**TG 18:1_30:0**

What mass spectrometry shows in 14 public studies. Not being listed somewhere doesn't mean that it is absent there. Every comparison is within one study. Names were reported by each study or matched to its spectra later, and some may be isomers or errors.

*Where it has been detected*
• blood plasma (Homo sapiens)  4 studies
• blood serum (Bos taurus)  1 study
• melanoma xenograft tumor (Homo sapiens with Mus musculus)  1 study
• blood serum (Homo sapiens)  1 study
• adipose stem cells (Homo sapiens)  1 study
• umbilical cord blood plasma (Homo sapiens)  1 study
• MCF-7 cells (Homo sapiens)  1 study
• T-47D cells (Homo sapiens)  1 study
• A549 cells (Homo sapiens)  1 study
• bone marrow-derived macrophages (Mus musculus)  1 study
• blood plasma (Mus musculus)  1 study
• liver (Mus musculus)  1 study
• white adipose tissue (Myotis lucifugus)  1 study

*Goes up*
• plasma of mice bearing A375 human melanoma xenografts; long-chain triglyceride ketogenic diet vs control diet: 4.7x (n=11)
• plasma of mice bearing A375 human melanoma xenografts; LCT-MCT ketogenic diet vs control diet: 3.2x (n=10)
• plasma of mice bearing WM3000 human melanoma xenografts; long-chain triglyceride ketogenic diet vs control diet: 8.7x (n=12)
• plasma of mice bearing WM3000 human melanoma xenografts; LCT-MCT ketogenic diet vs control diet: 6.1x (n=12); this study has 2 more such comparisons
• bone marrow-derived macrophages from male C57BL/6J mice; acetylated LDL preload vs untreated: 9.7x (n=4)
• bone marrow-derived macrophages from male C57BL/6J mice; TLR2 ligand (48 h) vs untreated: 6.6x (n=4)
• bone marrow-derived macrophages from male C57BL/6J mice; TLR3 ligand (48 h) vs untreated: 33x (n=4)
• bone marrow-derived macrophages from male C57BL/6J mice; TLR4 ligand (48 h) vs untreated: 100x (n=4); this study has 7 more such comparisons
• bone marrow-derived macrophages differentiated in culture from C57BL/6J mice; TLR2 ligand (24 h) vs untreated: 1.9x (n=4)
• bone marrow-derived macrophages differentiated in culture from C57BL/6J mice; TLR3 ligand (24 h) vs untreated: 1.6x (n=4)
• bone marrow-derived macrophages differentiated in culture from C57BL/6J mice; TLR4 ligand (24 h) vs untreated: 1.7x (n=4)
• bone marrow-derived macrophages differentiated in culture from C57BL/6J mice; TLR7 ligand (24 h) vs untreated: 1.8x (n=4); this study has 6 more such comparisons
• bone marrow-derived macrophages from C57BL/6J mice; TLR2 ligand (48 h) vs untreated, wild type: 9.4x (n=4)
• bone marrow-derived macrophages from C57BL/6J mice; TLR3 ligand (48 h) vs untreated, wild type: 13x (n=3)
• bone marrow-derived macrophages from C57BL/6J mice; TLR4 ligand (48 h) vs untreated, wild type: 31x (n=4)
• bone marrow-derived macrophages from C57BL/6J mice; TLR2 ligand (48 h) vs untreated, TRIF knockout: 7.4x (n=4); this study has 2 more such comparisons
• bone marrow-derived macrophages from C57BL/6J mice; TLR2 ligand (48 h) vs untreated: 7.5x (n=4)
• bone marrow-derived macrophages from C57BL/6J mice; TLR3 ligand (48 h) vs untreated: 33x (n=4)
• bone marrow-derived macrophages from C57BL/6J mice; TLR4 ligand (48 h) vs untreated: 40x (n=4)
• bone marrow-derived macrophages from C57BL/6J mice; TLR7 ligand (48 h) vs untreated: 40x (n=4); this study has 2 more such comparisons
• bone marrow-derived macrophages from C57BL/6J mice, wild-type; interferon-beta vs untreated: 2.2x (n=4)
• bone marrow-derived macrophages from C57BL/6J mice, wild-type; interferon-gamma vs untreated: 2.4x (n=4)
• bone marrow-derived macrophages from C57BL/6J mice, wild-type; TLR3 ligand vs untreated: 7.9x (n=4)
• bone marrow-derived macrophages from C57BL/6J mice, wild-type; TLR4 ligand vs untreated: 12x (n=4); this study has 4 more such comparisons
• liver of adult male mice; chronic 10% CCl4 vs olive oil control: 1.6x (n=6)
• human MCF-7 breast cancer cells; giredestrant (2 days) vs DMSO: 1.5x (n=4)
• human MCF-7 breast cancer cells; giredestrant plus palbociclib (7 days) vs DMSO: 2.1x (n=4)

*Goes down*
• human T-47D breast cancer cells; giredestrant (1 nM, 7 days) vs DMSO: 1.7x (n=4)
• human T-47D breast cancer cells; giredestrant plus palbociclib (7 days) vs DMSO: 2.3x (n=4)